## RHTO_01947, CTP synthase in Rhodotorula toruloides

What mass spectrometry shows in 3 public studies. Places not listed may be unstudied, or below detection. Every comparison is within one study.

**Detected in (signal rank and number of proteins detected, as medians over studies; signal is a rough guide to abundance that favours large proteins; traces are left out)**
cultured cells — no. 520 of 2800 (3 studies, 380 to 540)

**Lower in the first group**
120 h stationary phase vs 48 h exponential phase — Rhodotorula toruloides cells grown on xylose in batch bioreactors — 1.6x (n=3)
168 h late stationary phase vs 48 h exponential phase — Rhodotorula toruloides cells grown on xylose in batch bioreactors — 1.7x (n=3)